## At3g06170 Serinc-domain containing serine and sphingolipid biosynthesis protein in Arabidopsis thaliana

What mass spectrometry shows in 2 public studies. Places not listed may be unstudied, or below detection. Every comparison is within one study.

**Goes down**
* seeds of Arabidopsis thaliana accession Col-0; imbibed (48 h) vs freshly harvested seeds, polysomal fraction: 5.1× (n=3)

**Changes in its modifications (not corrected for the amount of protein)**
* S301 phosphorylation (AT3G06170): Arabidopsis thaliana suspension cell cultures; phosphate vs phosphate-starved: 4.3× lower (n=4)
* S310 phosphorylation (AT3G06170): Arabidopsis thaliana suspension cell cultures; phosphate vs phosphate-starved: 5.3× lower (n=4)
* S310 phosphorylation (AT3G06170): Arabidopsis thaliana suspension cell cultures; phosphite vs phosphate-starved: 2.8× lower (n=3)